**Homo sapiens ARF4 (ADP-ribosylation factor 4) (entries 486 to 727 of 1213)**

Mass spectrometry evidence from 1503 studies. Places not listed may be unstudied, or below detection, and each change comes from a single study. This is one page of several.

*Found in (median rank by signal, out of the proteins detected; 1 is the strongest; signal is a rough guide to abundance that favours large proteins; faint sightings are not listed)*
blood neutrophils  rank 770 of 3500 (8 studies, middle half 620 to 1200)
T-REx-293 cells  rank 1100 of 7100 (2 studies, 1000 to 1200)
prostate cancer cells  rank 890 of 4500 (4 studies, 220 to 1000)
H292 cells  rank 540 of 1700 (1 study)
occipital artery  rank 860 of 4200 (1 study)
HL-60 cells  rank 980 of 5400 (5 studies, 730 to 1300)
tubulointerstitium  rank 480 of 1300 (1 study)
substantia nigra  rank 930 of 4800 (3 studies, 460 to 1400)
ChiPS4 cells  rank 830 of 3900 (1 study)
bladder cancer cell lines  rank 940 of 4900 (1 study)
CD8+ T cell clones  rank 720 of 2800 (1 study)
reticulocytes  rank 460 of 1200 (1 study)
MM.1S cells  rank 1000 of 5900 (7 studies, 750 to 2800)
HBEC3-KT cells  rank 920 of 4600 (1 study)
skin  rank 800 of 3400 (10 studies, middle half 440 to 1000)
liver spheroids  rank 830 of 3700 (2 studies, 410 to 1300)
MV4-11 cells  rank 1100 of 6000 (5 studies, 270 to 2400)
H4 neuroglioma cells  rank 810 of 3500 (1 study)
double-positive cells  rank 1000 of 5800 (1 study)
mesangial cells  rank 1100 of 6800 (1 study)
U2OS cells  rank 970 of 5000 (19 studies, middle half 670 to 1200)
ascending colon  rank 660 of 2300 (1 study)
HCCLM3 cells  rank 1100 of 5800 (1 study)
SNU-C5 cells  rank 1200 of 8000 (1 study)
SEM cells  rank 1200 of 8100 (1 study)
distal colon  rank 550 of 1600 (1 study)
metastatic tumor  rank 640 of 2100 (1 study)
A-498 cells  rank 1000 of 5300 (2 studies, 490 to 1600)
RKO cells  rank 1000 of 5200 (9 studies, middle half 930 to 2100)
skin organoid epidermis  rank 1200 of 7100 (1 study)
nucleus pulposus  rank 410 of 830 (1 study)
HCT-15 cells  rank 1100 of 5900 (2 studies, 250 to 1900)
temporal artery  rank 920 of 4200 (1 study)
neurons  rank 1100 of 5800 (1 study)
C-28/I2 cells  rank 880 of 3800 (1 study)
K562 cells  rank 1100 of 5900 (24 studies, middle half 660 to 1800)
oral squamous cell carcinoma  rank 960 of 4600 (1 study)
neural stem cell spheroids  rank 740 of 2600 (1 study)
mobilized peripheral blood CD34+ cells  rank 1300 of 8300 (1 study)
pelvis  rank 1100 of 5400 (1 study)
astrocytes  rank 910 of 4000 (3 studies, 240 to 1100)
1BR3-hTERT cells  rank 1200 of 7400 (1 study)
cortical neurons  rank 670 of 2200 (1 study)
A549 cells (Homo sapiens with Influenza B virus)  rank 1100 of 5300 (1 study)
uterosacral ligament  rank 430 of 870 (1 study)
vertebra  rank 1100 of 5700 (1 study)
HGEK-16 gingival keratinocytes (Homo sapiens with Aggregatibacter actinomycetemcomitans)  rank 840 of 3300 (1 study)
cerebral cortex  rank 1100 of 5500 (5 studies, 960 to 2200)
Huh7 cells (Homo sapiens with Dengue virus)  rank 620 of 1800 (1 study)
Burkitt lymphoma tumor  rank 1000 of 4900 (1 study)
A549 cells (Homo sapiens with Influenza A virus)  rank 1200 of 7100 (4 studies, 96 to 1900)
hippocampal graft (Homo sapiens with Mus musculus)  rank 1300 of 7600 (1 study)
endometrial stromal cells  rank 520 of 1300 (1 study)
U251 cells  rank 1100 of 5400 (3 studies, 330 to 1100)
SUP-T1 cells  rank 760 of 2700 (2 studies, 560 to 970)
medulloblastoma  rank 1300 of 7700 (2 studies, 720 to 1900)
NP/inner annulus fibrosus  rank 470 of 990 (1 study)
Ishikawa cells  rank 1100 of 5400 (2 studies, 340 to 1800)
BE(2)-C cells  rank 1100 of 5400 (2 studies, 980 to 1200)
HEK293A cells  rank 990 of 4400 (1 study)
colorectal cancer organoids  rank 1000 of 4600 (4 studies, 450 to 1700)
cancer-associated fibroblasts  rank 1200 of 6700 (2 studies, 610 to 1900)
PL-21 cells  rank 1100 of 5700 (1 study)
olfactory bulb  rank 830 of 3000 (2 studies, 420 to 1300)
lung adenocarcinoma cells  rank 1300 of 7100 (2 studies, 340 to 2200)
high-grade glioma  rank 890 of 3500 (2 studies, 870 to 920)
H4 cells  rank 1100 of 5100 (1 study)
Huh7 cells (Homo sapiens with Zika virus)  rank 650 of 1800 (1 study)
THP-1 cells  rank 1000 of 4400 (20 studies, middle half 750 to 1400)
alveolar type 2 epithelial cells  rank 780 of 2600 (1 study)
ReN-derived astrocytes  rank 740 of 2300 (1 study)
Caco-2 cells (Homo sapiens with Severe acute respiratory syndrome coronavirus 2)  rank 1100 of 5200 (3 studies, 420 to 1500)
colon submucosa/wall  rank 840 of 3000 (1 study)
nasal epithelium ALI culture (Homo sapiens with Severe acute respiratory syndrome coronavirus 2)  rank 1000 of 4300 (1 study)
umbilical artery  rank 340 of 500 (1 study)
intervertebral disc (Homo sapiens with Mycobacterium tuberculosis)  rank 570 of 1400 (1 study)
meningioma  rank 710 of 2100 (1 study)
iPSC-derived macrophages  rank 1000 of 4500 (4 studies, 340 to 1800)
HGEK-16 gingival keratinocytes (Homo sapiens with Aggregatibacter aphrophilus with Aggregatibacter actinomycetemcomitans)  rank 890 of 3300 (1 study)
SKM-1 cells  rank 1200 of 6000 (1 study)
SW48 cells  rank 900 of 3400 (1 study)
adipose tissue mast cells  rank 840 of 3000 (1 study)
proximal colon  rank 610 of 1600 (1 study)
nasal secretions  rank 580 of 1400 (1 study)
fibroblasts (Homo sapiens with Murine respirovirus)  rank 1300 of 7300 (1 study)
gastric tumor tissue immune cells  rank 640 of 1600 (1 study)
myocardium  rank 840 of 2800 (1 study)
tumor-associated macrophages  rank 1100 of 4700 (2 studies, 620 to 1500)
CD4+CCR6+ T cells  rank 1100 of 5000 (1 study)
EBC-1 cells  rank 1100 of 5000 (2 studies, 760 to 1500)
placental villi  rank 910 of 3200 (1 study)
nasal epithelium ALI culture  rank 1000 of 4300 (1 study)
KG-1 cells  rank 1200 of 6000 (1 study)
OMM2.3 cells  rank 920 of 3300 (1 study)
interventricular septum  rank 1200 of 5400 (1 study)
MKL-1 cells (Homo sapiens with Merkel cell polyomavirus)  rank 1000 of 3900 (1 study)
infrarenal aorta  rank 780 of 2300 (1 study)
iris  rank 850 of 2800 (1 study)
visceral adipose tissue  rank 780 of 2400 (2 studies, 470 to 1100)
LOUCY cells  rank 980 of 3600 (1 study)
SK-MEL-239 cells  rank 1100 of 4700 (1 study)
upper respiratory tract swabs (Homo sapiens with Severe acute respiratory syndrome coronavirus 2)  rank 560 of 1200 (1 study)
pancreatic cancer cells  rank 1300 of 6300 (3 studies, 1200 to 2200)
ML-2 cells  rank 1200 of 5800 (1 study)
WaGa cells (Homo sapiens with Merkel cell polyomavirus)  rank 1100 of 4200 (1 study)
HGEK-16 gingival keratinocytes  rank 900 of 3100 (1 study)
thyroid  rank 740 of 2100 (2 studies, 460 to 1000)
CCRF-CEM cells  rank 990 of 3600 (1 study)
ocular surface  rank 650 of 1600 (1 study)
HGEK-16 gingival keratinocytes (Homo sapiens with Aggregatibacter aphrophilus)  rank 950 of 3300 (1 study)
glomerulus  rank 630 of 1400 (5 studies, 230 to 1200)
BT-474 cells  rank 1300 of 5800 (4 studies, 160 to 2500)
terminal ileum  rank 650 of 1500 (1 study)
EOL-1 cells  rank 1300 of 5900 (1 study)
pericytes  rank 1400 of 6500 (1 study)
HSMM-C3 cells  rank 1100 of 4100 (1 study)
cerebellum  rank 1000 of 3700 (5 studies, 500 to 1300)
appendix  rank 760 of 2000 (1 study)
HUVEC-CS cells  rank 1300 of 5900 (1 study)
SET-2 cells  rank 1300 of 5900 (1 study)
BT-549 cells  rank 1300 of 5900 (4 studies, 280 to 2700)
MDA-MB-468 cells  rank 1300 of 5600 (5 studies, 720 to 1400)
lymphoblastoid cells  rank 1000 of 3600 (2 studies, 570 to 1500)
pluripotent stem cell-derived neurons  rank 1100 of 4100 (1 study)
epithelial cells  rank 910 of 2900 (1 study)
UM-UC-3 cells  rank 1100 of 4100 (2 studies, 1000 to 1200)
Huh7 cells (Homo sapiens with Poliovirus)  rank 730 of 1800 (1 study)
MDA-MB-436 cells  rank 700 of 1600 (1 study)
AML blasts  rank 1300 of 5800 (2 studies, 800 to 1900)
skin mast cells  rank 940 of 2900 (1 study)
intestinal organoids  rank 600 of 1200 (2 studies, 520 to 690)
KG-1a cells  rank 1400 of 6000 (1 study)
PLB-985 cells  rank 1400 of 5900 (1 study)
UMRC-2 cells  rank 860 of 2400 (1 study)
embryoid bodies  rank 1200 of 4700 (1 study)
ME-1 cells  rank 1300 of 5800 (1 study)
HFFF-TERT fibroblasts (Homo sapiens with Vaccinia virus)  rank 1500 of 6900 (2 studies, 1300 to 1600)
SCC-25 cells  rank 1000 of 3300 (1 study)
peripheral blood leukemia cells  rank 1300 of 5600 (3 studies, 1200 to 2000)
GP2d cells  rank 1400 of 6200 (1 study)
heart left ventricle  rank 1500 of 6800 (2 studies, 890 to 2100)
SK-N-SH cells (Homo sapiens with West Nile virus)  rank 1000 of 3200 (1 study)
germinal vesicle oocytes  rank 1400 of 6000 (1 study)
A549 cells (Homo sapiens with Human adenovirus C serotype 5)  rank 1300 of 5600 (1 study)
KM12L4a cells  rank 1400 of 5600 (1 study)
Kasumi-1 cells  rank 1200 of 4500 (3 studies, 870 to 1700)
sonicate fluid  rank 950 of 2700 (1 study)
KYSE-270 cells  rank 1700 of 8300 (1 study)
HPDE cells  rank 920 of 2500 (1 study)
SK-N-SH cells (Homo sapiens with Japanese encephalitis virus)  rank 1000 of 3200 (1 study)
RS4;11 cells  rank 1400 of 5800 (1 study)
U937 cells  rank 1400 of 5400 (6 studies, 710 to 1900)
gingiva  rank 710 of 1400 (1 study)
testis  rank 1200 of 3900 (2 studies, 600 to 1700)
SK-N-BE(2) cells (Homo sapiens with Human alphaherpesvirus 3)  rank 1400 of 5600 (1 study)
HFFF-TERT fibroblasts (Homo sapiens with Human betaherpesvirus 5)  rank 1600 of 7000 (2 studies, 1400 to 1700)
293T cells  rank 1400 of 5400 (2 studies, 1100 to 1700)
UT-7 cells  rank 1500 of 5900 (1 study)
OCI-Ly1 cells  rank 1700 of 7900 (1 study)
PANC-1 and stellate cell co-culture  rank 860 of 2000 (1 study)
OCI-AML3 cells  rank 1400 of 5100 (2 studies, 1200 to 1500)
MOLT-16 cells  rank 1100 of 3400 (1 study)
heart  rank 1000 of 2800 (5 studies, 360 to 1300)
left ventricle  rank 1400 of 5000 (3 studies, 1200 to 3500)
midbrain organoids  rank 1300 of 4400 (2 studies, 920 to 1600)
HFE cells  rank 790 of 1700 (1 study)
HaCaT cells  rank 970 of 2500 (9 studies, middle half 770 to 1300)
293T cells (Homo sapiens with Severe acute respiratory syndrome coronavirus 2)  rank 1700 of 7600 (1 study)
RT-112 cells  rank 980 of 2600 (2 studies, 970 to 1000)
alveoli  rank 730 of 1400 (1 study)
peripheral blood leukocytes  rank 1200 of 4100 (1 study)
naive pluripotent stem cells  rank 1300 of 4300 (1 study)
A549 cells (Homo sapiens with Severe acute respiratory syndrome coronavirus 2)  rank 1200 of 4100 (4 studies, 830 to 2500)
HCC827 cells  rank 1300 of 4500 (2 studies, 550 to 2100)
HSB-2 cells  rank 1100 of 3300 (1 study)
BPH1 cells  rank 780 of 1600 (1 study)
MO3.13 cells  rank 880 of 2000 (3 studies, 170 to 930)
metastatic pancreatic ductal adenocarcinoma tumor  rank 1700 of 7000 (1 study)
mitral valve  rank 1100 of 3000 (1 study)
lymph node perfusate  rank 760 of 1500 (1 study)
P12-ICHIKAWA cells  rank 1100 of 3300 (1 study)
air-liquid interface bronchial epithelial cultures (Homo sapiens with Rhinovirus C)  rank 870 of 1900 (1 study)
NB4 cells  rank 1400 of 4900 (2 studies, 940 to 1900)
NCI-H1568 cells  rank 1700 of 7200 (1 study)
memory T cells  rank 1500 of 5500 (1 study)
urothelial tumor cells  rank 1200 of 3700 (1 study)
iPSC-derived neuronal cells  rank 1800 of 7600 (1 study)
MEL202 R625G-DEG cells  rank 1800 of 7900 (1 study)
cervical squamous cell carcinoma cells  rank 1600 of 6300 (1 study)
fibroblasts (Homo sapiens with human cytomegalovirus)  rank 1600 of 6600 (1 study)
MOLT-4 cells  rank 1600 of 6100 (1 study)
T-ALL cells  rank 1800 of 7500 (1 study)
activated CD4+ T cells  rank 1200 of 3400 (1 study)
endothelial cells  rank 1100 of 2700 (2 studies, 620 to 1500)
iPSC-derived neural cells  rank 1900 of 8300 (1 study)
HEL92.1.7 cells  rank 1600 of 5800 (1 study)
bone marrow leukemic blasts  rank 960 of 2200 (1 study)
SeAx cells  rank 1200 of 3500 (1 study)
COR-L24 cells  rank 1900 of 8500 (1 study)
pancreatic neuroendocrine neoplasm  rank 1700 of 7000 (1 study)
medulloblastoma tumor  rank 1900 of 8300 (1 study)
Ewing sarcoma cells  rank 1800 of 7300 (1 study)
JeKo-1 cells  rank 1600 of 5500 (1 study)
THP-1 cells (Homo sapiens with Mycobacterium marinum)  rank 1200 of 3100 (1 study)
ALL-SIL cells  rank 1200 of 3300 (1 study)
CD4+ T cells  rank 1900 of 7700 (3 studies, 1600 to 2700)
meninges  rank 1200 of 3100 (1 study)
Huh7 cells (Homo sapiens with MERS coronavirus)  rank 1800 of 6900 (1 study)
astrocytes (Homo sapiens with Severe acute respiratory syndrome coronavirus 2)  rank 1600 of 5600 (1 study)
AML cells  rank 1600 of 5800 (4 studies, 1000 to 3000)
urothelial tumoroids  rank 1300 of 3800 (1 study)
KARPAS-45 cells  rank 1300 of 3400 (1 study)
occipital cortex  rank 1300 of 3800 (1 study)
Huh7 cells (Homo sapiens with Severe acute respiratory syndrome coronavirus 2)  rank 1700 of 5900 (2 studies, 1600 to 1800)
HFFF-TERT fibroblasts  rank 1800 of 6900 (2 studies, 1400 to 2200)
MAST109 cells  rank 2000 of 8700 (1 study)
uterine fluid  rank 1100 of 2400 (1 study)
MKN cells  rank 1000 of 2200 (1 study)
OCI-AML5 cells  rank 1700 of 5900 (1 study)
hippocampus  rank 1300 of 3300 (2 studies, 720 to 1800)
bone marrow plasma cells  rank 1600 of 4900 (2 studies, 1500 to 1600)
kidney  rank 1200 of 3000 (7 studies, 210 to 1400)
skull  rank 1400 of 4200 (2 studies, 1200 to 1700)
left ventricle myocardium  rank 1200 of 2700 (2 studies, 900 to 1500)
KCNR cells  rank 2100 of 8700 (1 study)
SK-N-BE(2) cells  rank 1700 of 5600 (1 study)
seminal vesicle  rank 970 of 1800 (1 study)
Mast97 cells  rank 2100 of 8700 (1 study)
1411H cells  rank 1000 of 2100 (1 study)
SIG-M5 cells  rank 1700 of 5800 (1 study)
osteosarcoma cells  rank 1900 of 7100 (1 study)
placental villi (Homo sapiens with Zika virus)  rank 1300 of 3200 (1 study)
saliva (microbial community with Homo sapiens)  rank 770 of 1100 (1 study)
HSC-6 cells  rank 1300 of 3200 (1 study)
OKF6/TERT1 cells  rank 1500 of 4100 (1 study)
internal thoracic artery endothelial cells  rank 1300 of 3000 (1 study)
iPSC-derived retinal pigment epithelium  rank 2000 of 7600 (1 study)
Ramos cells  rank 1500 of 4300 (4 studies, 920 to 2300)
Flp-In 293 cells  rank 2000 of 7700 (1 study)
premotor cortex  rank 1400 of 3700 (1 study)
SK-N-SH cells  rank 1300 of 3300 (1 study)
renal proximal tubular epithelial cells (Homo sapiens with BK polyomavirus)  rank 2000 of 7500 (1 study)